Title: Homo sapiens PXN (Paxillin) [P49023] (entries 1 to 237 of 951)

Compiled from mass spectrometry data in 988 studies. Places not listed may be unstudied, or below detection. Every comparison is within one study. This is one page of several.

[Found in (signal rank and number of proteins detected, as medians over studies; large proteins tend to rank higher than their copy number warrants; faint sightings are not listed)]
- pancreatic cancer cell lines | #320 of 3500 (1 study)
- PC-3 cells | #410 of 5800 (8 studies, middle half 370 to 490)
- luminal progenitor cells | #450 of 5800 (1 study)
- Panc-1 cells | #450 of 5600 (8 studies, middle half 380 to 550)
- BeWo b30 cells | #390 of 4000 (1 study)
- low-grade serous ovarian carcinoma cell lines | #460 of 5500 (1 study)
- BJ fibroblasts | #310 of 2500 (1 study)
- SCC13 cells | #410 of 4400 (1 study)
- LM2 cells | #540 of 7400 (1 study)
- MD55A3 cells | #580 of 7700 (1 study)
- bronchial epithelial cells (Homo sapiens with Severe acute respiratory syndrome coronavirus 2) | #530 of 5400 (1 study)
- bronchial epithelial cells (Homo sapiens with Severe acute respiratory syndrome-related coronavirus) | #540 of 5400 (1 study)
- HFFF-TERT fibroblasts (Homo sapiens with human cytomegalovirus) | #560 of 5800 (1 study)
- SNU-C5 cells (Homo sapiens with Escherichia coli) | #710 of 9100 (1 study)
- SCaBER cells | #550 of 5400 (1 study)
- SNU-C5 cells | #680 of 8000 (1 study)
- HUVEC-CS cells | #600 of 5900 (1 study)
- EBC-1 cells | #560 of 5000 (2 studies, 510 to 610)
- fibroblasts (Homo sapiens with Murine respirovirus) | #710 of 7300 (1 study)
- AC16 cells (Homo sapiens with Severe acute respiratory syndrome coronavirus 2) | #550 of 4400 (1 study)
- bronchial epithelial cells | #510 of 3700 (3 studies, 490 to 2200)
- AsPC-1 cells | #550 of 4000 (3 studies, 350 to 600)
- DKFZ-BT40 cells | #670 of 5600 (1 study)
- PANC-1 and stellate cell co-culture | #420 of 2200 (1 study)
- urothelial cells | #780 of 7500 (1 study)
- urothelial cells (Homo sapiens with BK polyomavirus) | #790 of 7500 (1 study)
- NCI-H1568 cells | #770 of 7200 (1 study)
- TIG-3 cells | #750 of 6700 (1 study)
- SCC61 cells | #540 of 3300 (1 study)
- A1847 cells | #630 of 4400 (1 study)
- Patu-T cells | #500 of 2800 (1 study)
- dermal lymphatic endothelial cells | #650 of 4600 (1 study)
- N/TERT keratinocytes | #660 of 4700 (1 study)
- SW1990 cells | #820 of 7000 (1 study)
- U-87 MG cells | #860 of 7400 (3 studies, 720 to 970)
- SiHa cells (Homo sapiens with Human papillomavirus type 16) | #620 of 3900 (1 study)
- epidermal keratinocytes | #370 of 1300 (1 study)
- fibroblasts (Homo sapiens with human cytomegalovirus) | #840 of 6600 (1 study)
- iPSC-derived myoblasts | #780 of 5700 (1 study)
- endothelial cells | #680 of 4300 (1 study)
- ACH-3P cells | #530 of 2600 (1 study)
- LS180 cells | #1100 of 11000 (1 study)
- mesenchymal stem cells | #840 of 6300 (3 studies, 600 to 1300)
- internal thoracic artery endothelial cells | #580 of 3000 (1 study)
- BLM cells | #950 of 7700 (1 study)
- pleura | #810 of 5500 (1 study)
- BT40 cells | #750 of 4600 (1 study)
- renal proximal tubular epithelial cells (Homo sapiens with BK polyomavirus) | #980 of 7500 (1 study)
- HCA2 fibroblasts | #500 of 2000 (1 study)
- A-498 cells | #830 of 5300 (2 studies, 760 to 900)
- meningioma | #370 of 1100 (1 study)
- epithelial cells | #610 of 2900 (1 study)
- OECM-1 cells | #940 of 6700 (1 study)
- naive T cells | #850 of 5400 (1 study)
- HFFF2 cells | #960 of 6700 (1 study)
- PL45 cells | #580 of 2500 (1 study)
- renal proximal tubular epithelial cells | #1000 of 7500 (1 study)
- kidney tubular epithelial cells | #1100 of 9200 (1 study)
- SQ20B cells | #680 of 3200 (1 study)
- HPDE cells | #600 of 2500 (1 study)
- hTERT RPE-1 cells | #1000 of 7100 (3 studies, 650 to 1500)
- lung microvascular endothelial cells | #820 of 4600 (1 study)
- HCCLM3 cells | #930 of 5800 (1 study)
- endothelial colony forming cells | #1100 of 8300 (1 study)
- BxPC-3 cells | #710 of 3300 (3 studies)
- HaCaT cells (Homo sapiens with Human alphaherpesvirus 1) | #940 of 5800 (1 study)
- RPE1 cells | #770 of 3800 (4 studies, 690 to 990)
- PC-3 and PC-3M cells | #640 of 2600 (1 study)
- memory T cells | #920 of 5500 (1 study)
- Panc 10.05 cells | #920 of 5500 (1 study)
- OVCAR-8 cells | #980 of 6000 (3 studies, 420 to 1300)
- HFFF-TERT fibroblasts | #1100 of 6900 (2 studies, 880 to 1200)
- stem cell-derived cardiomyocyte aggregates | #810 of 4000 (1 study)
- HFFF-TERT fibroblasts (Homo sapiens with Vaccinia virus) | #1100 of 6900 (2 studies, 860 to 1300)
- WPMY-1 cells | #720 of 3100 (1 study)
- HUVEC | #1000 of 6000 (7 studies, 640 to 2100)
- osteoblasts | #1100 of 7100 (1 study)
- dental pulp stem cells | #870 of 4400 (1 study)
- keratinocytes | #840 of 4100 (6 studies, 640 to 1200)
- limbal epithelial stem cells | #840 of 4100 (1 study)
- HGEK-16 gingival keratinocytes (Homo sapiens with Aggregatibacter aphrophilus with Aggregatibacter actinomycetemcomitans) | #770 of 3300 (1 study)
- A431/CCKBR cells | #790 of 3500 (1 study)
- A375R cells | #1000 of 5600 (1 study)
- HPAF-II cells | #700 of 2700 (3 studies, 690 to 890)
- CD4+CCR6+ T cells | #950 of 5000 (1 study)
- HBEC3-KT cells | #920 of 4600 (1 study)
- meibomian gland carcinoma cells | #830 of 3800 (1 study)
- SK-MEL-28 cells | #1100 of 7000 (2 studies, 750 to 1500)
- HGEK-16 gingival keratinocytes | #760 of 3100 (1 study)
- SK-N-SH cells (Homo sapiens with Severe acute respiratory syndrome coronavirus 2) | #940 of 4600 (1 study)
- pancreatic tumor | #1300 of 8200 (2 studies, 470 to 2000)
- LX-2 cells | #1200 of 7300 (2 studies)
- HGEK-16 gingival keratinocytes (Homo sapiens with Aggregatibacter actinomycetemcomitans) | #800 of 3300 (1 study)
- HMEC-1 cells | #800 of 3300 (1 study)
- synovial fibroblasts | #890 of 4100 (2 studies, 760 to 1000)
- OKF6/TERT1 cells | #910 of 4100 (1 study)
- HK-2 cells (Homo sapiens with Severe acute respiratory syndrome coronavirus 2) | #930 of 4300 (1 study)
- blood neutrophils | #840 of 3500 (10 studies, middle half 620 to 1600)
- mesangial cells | #1200 of 6800 (1 study)
- SK-MEL-147 cells | #1300 of 8000 (1 study)
- cultured breast cell line | #1200 of 6900 (1 study)
- skin fibroblasts | #910 of 3900 (6 studies, 530 to 2000)
- coronary artery endothelial cells | #910 of 3900 (4 studies, 470 to 1400)
- MDA-MB-231 cells | #990 of 4600 (36 studies, middle half 770 to 1300)
- ARPE-19 cells | #1200 of 6600 (2 studies, 1100 to 1300)
- cancer-associated fibroblasts | #1200 of 6700 (2 studies)
- RKO cells | #1100 of 5600 (8 studies, middle half 910 to 1600)
- EGI-1 cells | #1100 of 5800 (1 study)
- HFFF-TERT fibroblasts (Homo sapiens with Human betaherpesvirus 5) | #1200 of 7000 (2 studies, 760 to 1700)
- GAMG cells | #1200 of 7000 (2 studies, 1100 to 1400)
- H226 cells | #840 of 3100 (1 study)
- HFF-1 cells (Homo sapiens with Human betaherpesvirus 5) | #1100 of 5100 (1 study)
- myotubes | #760 of 2500 (3 studies, 680 to 1300)
- umbilical vein endothelial cells | #970 of 4100 (6 studies, 380 to 2600)
- CFPAC-1 cells | #710 of 2200 (2 studies, 630 to 790)
- A375 cells | #1200 of 5800 (15 studies, middle half 760 to 1700)
- HFFF2 cells (Homo sapiens with Human betaherpesvirus 5) | #1300 of 6800 (1 study)
- HGEK-16 gingival keratinocytes (Homo sapiens with Aggregatibacter aphrophilus) | #890 of 3300 (1 study)
- aortic smooth muscle cells | #1100 of 5300 (1 study)
- MIA PaCa-2 cells | #1100 of 5100 (13 studies, middle half 840 to 1700)
- giant cell tumor of bone cells | #1300 of 7000 (1 study)
- HFF-1 cells (Homo sapiens with Monkeypox virus) | #860 of 3000 (1 study)
- H1688 cells | #730 of 2200 (1 study)
- 143B cells | #1100 of 4500 (1 study)
- SUIT-2.028 cells | #660 of 1700 (1 study)
- mammary epithelial and breast cancer cell lines | #1000 of 4300 (1 study)
- leukocytes | #470 of 880 (1 study)
- pancreatic cancer cells | #1300 of 7000 (2 studies, 720 to 1900)
- HaCaT cells | #990 of 3900 (7 studies, 750 to 2700)
- brain microvascular endothelial cells | #1100 of 4900 (5 studies, 1000 to 1300)
- SUIT-2 cells | #760 of 2300 (2 studies, 740 to 780)
- pericytes (Homo sapiens with Severe acute respiratory syndrome coronavirus 2) | #1300 of 6500 (1 study)
- NCI-H292 cells | #1200 of 6000 (1 study)
- liver sinusoidal endothelial cells | #1300 of 6800 (1 study)
- glioma stem cells | #1300 of 7000 (3 studies, 1100 to 2400)
- neutrophils | #880 of 3000 (4 studies, 550 to 1700)
- iPSC-derived retinal pigment epithelium | #1400 of 7600 (1 study)
- glomerulus | #700 of 1900 (3 studies, 610 to 2100)
- HFF-1 cells | #1100 of 4700 (4 studies, 840 to 1900)
- QH cells | #970 of 3500 (1 study)
- hTERT-BJ-5ta fibroblasts | #790 of 2300 (1 study)
- myoblasts | #850 of 2700 (2 studies, 660 to 1000)
- pericytes (Homo sapiens with Human immunodeficiency virus 1 with Severe acute respiratory syndrome coronavirus 2) | #1300 of 6500 (1 study)
- CD3+ T cells | #920 of 3100 (1 study)
- SNU-423 cells | #1300 of 6600 (1 study)
- lung endothelial cells | #1500 of 8500 (1 study)
- liver endothelial cells | #1600 of 8400 (1 study)
- conventional CD4+ T cells | #920 of 3000 (1 study)
- umbilical cord blood | #790 of 2200 (1 study)
- CHME3 cells | #1000 of 3800 (1 study)
- foreskin fibroblasts | #930 of 3000 (3 studies, 670 to 1200)
- blood outgrowth endothelial cells | #1600 of 8300 (1 study)
- intestinal epithelial cell monolayers | #1300 of 5500 (1 study)
- A549 cells (Homo sapiens with Influenza B virus) | #1200 of 5300 (1 study)
- CD4+ T cells | #1200 of 5300 (2 studies, 780 to 1700)
- glomeruli | #1100 of 3800 (2 studies, 700 to 1400)
- sputum | #880 of 2600 (1 study)
- HT-1080 cells | #1200 of 5000 (5 studies, 740 to 1500)
- brain endothelial cells | #1600 of 8500 (1 study)
- kidney endothelial cells | #1600 of 8500 (1 study)
- SKOV3-IP1 cells | #1400 of 6300 (1 study)
- SGBS preadipocytes | #890 of 2600 (1 study)
- 1321N1 cells | #1800 of 11000 (1 study)
- GSC456 glioblastoma stem cells | #1500 of 7000 (1 study)
- ABC-1 cells | #1000 of 3300 (1 study)
- cardiac endothelial cells | #1600 of 8400 (1 study)
- JSQ-3 cells | #1000 of 3300 (1 study)
- pericytes | #1400 of 6500 (1 study)
- monocytes | #980 of 3000 (3 studies, 660 to 1000)
- myoblasts (Homo sapiens with Zika virus) | #1000 of 3300 (1 study)
- regulatory T cells | #1000 of 3100 (1 study)
- right atrium | #1300 of 5200 (2 studies, 1000 to 1600)
- RPTEC/TERT1 cells | #1100 of 3300 (2 studies, 910 to 1200)
- bone marrow mesenchymal stromal cells | #1300 of 4800 (2 studies, 820 to 1800)
- kidney tubulointerstitium | #1500 of 6800 (1 study)
- heart left ventricle | #1400 of 5500 (3 studies, 1200 to 1900)
- hepatocyte spheroids | #1100 of 3700 (1 study)
- synovial membrane | #1600 of 7000 (1 study)
- PNT1A cells | #1400 of 5300 (1 study)
- Ewing sarcoma xenograft tumors (Homo sapiens with Mus musculus) | #1400 of 5600 (1 study)
- HPAC cells | #930 of 2400 (3 studies, 900 to 1300)
- MCF10A cells | #1300 of 4500 (10 studies, middle half 920 to 2200)
- NCI-H1650 cells | #1100 of 3300 (1 study)
- colon cancer cells | #1500 of 6100 (1 study)
- ECRF24 cells | #1100 of 3300 (1 study)
- colon submucosa/wall | #1000 of 3000 (1 study)
- trophectoderm stem cells | #1000 of 3000 (1 study)
- H1975 cells | #1100 of 3000 (1 study)
- IMR-90 cells | #1700 of 7500 (1 study)
- aortic endothelial cells | #1500 of 6100 (2 studies, 1400 to 1600)
- MFM223 and MDA-MB-231 cells | #1600 of 6900 (1 study)
- gastric cancer cell lines | #1700 of 7500 (1 study)
- embryoid bodies | #1700 of 7200 (1 study)
- Hs68 cells | #670 of 1200 (1 study)
- metastatic pancreatic ductal adenocarcinoma tumor | #1600 of 7000 (1 study)
- THP-1 macrophages (Homo sapiens with Vaccinia virus) | #1700 of 7200 (1 study)
- MRC-5 cells | #970 of 2400 (2 studies, 600 to 1400)
- CD8+ T cells | #910 of 2100 (3 studies, 780 to 940)
- placenta barrier model | #1700 of 7000 (1 study)
- adipose-derived stem cells | #1100 of 3100 (1 study)
- olfactory neuroepithelial cells | #1100 of 2900 (1 study)
- T cells | #1200 of 3700 (5 studies, 590 to 2800)
- HSMM-C3 cells | #1300 of 4100 (1 study)
- SK-HEP-1 cells | #1200 of 3600 (1 study)
- NCI-H1975 cells | #1500 of 5500 (2 studies, 1300 to 1700)
- LN-18 cells | #960 of 2300 (1 study)
- H1299 cells | #1700 of 7300 (3 studies, 1500 to 2600)
- tumor | #1600 of 6200 (1 study)
- CD34+ hematopoietic stem/progenitor cells | #1700 of 7000 (1 study)
- placental villi (Homo sapiens with Zika virus) | #1200 of 3200 (1 study)
- 786-O cells | #960 of 2200 (1 study)
- Tig120 fibroblasts | #1200 of 3500 (1 study)
- H292 cells | #840 of 1700 (1 study)
- lung | #1200 of 3200 (10 studies, middle half 1000 to 1700)
- KGN cells | #1300 of 4100 (3 studies, 950 to 1700)
- granulosa cells | #1300 of 4000 (4 studies, 830 to 2300)
- dermal microvascular endothelial cells | #1700 of 6700 (2 studies, 1500 to 1900)
- 1BR3-hTERT cells | #1800 of 7400 (1 study)
- HCT116 cells | #1500 of 5100 (34 studies, middle half 1100 to 2000)
- SUM159PT cells | #1600 of 5600 (5 studies, 880 to 1800)
- SK-OV-3 cells | #1400 of 4400 (4 studies, 500 to 3100)
- skeletal muscle myotubes | #1200 of 3400 (2 studies, 620 to 1800)
- cardiac organoids | #1700 of 6600 (1 study)
- low-density neutrophils | #1200 of 3200 (1 study)
- ACHN cells | #1200 of 3400 (1 study)
- RCC4 cells | #1700 of 6300 (1 study)
- Capan-2 cells | #1300 of 3700 (2 studies, 1000 to 1500)
- left atrium | #1500 of 5300 (1 study)
- ME-1 cells | #1600 of 5800 (1 study)
- A549 cells (Homo sapiens with Simian adenovirus Y25 with Severe acute respiratory syndrome coronavirus 2) | #1700 of 6400 (1 study)
- MCF7 and T47D cells | #1800 of 7400 (1 study)
- THP-1 macrophages | #1500 of 4900 (7 studies, 520 to 2300)
- placental villi | #1200 of 3200 (1 study)
- GP2d cells | #1700 of 6200 (1 study)
- RERF-LC-KJ cells | #1200 of 3300 (1 study)
- A549 cells | #1700 of 6400 (25 studies, middle half 1500 to 2600)
- HMC3 cells | #1900 of 8100 (2 studies, 1300 to 2600)